**BP3830, Amino acid ABC transporter permease protein, Bordetella pertussis [Q7VSU2]**

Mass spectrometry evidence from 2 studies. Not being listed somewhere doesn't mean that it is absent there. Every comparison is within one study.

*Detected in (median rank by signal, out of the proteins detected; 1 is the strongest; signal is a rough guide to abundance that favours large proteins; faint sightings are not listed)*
  cultured cells: #640 of 1700 (2 studies, 590 to 680)

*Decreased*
  Bordetella pertussis Tohama I cultured in Steiner-Scholte medium; iron-depleted vs iron-replete medium, wild type: 3.5-fold (n=4)
  Bordetella pertussis Tohama I cultured in Steiner-Scholte medium; iron-depleted vs iron-replete medium, hfq mutant: 3.2-fold (n=4)
  Bordetella pertussis Tohama I cells grown in Stainer-Scholte medium; RisR (BP3222) deletion vs wild type, both under virulent non-modulating conditions: 2-fold (n=5)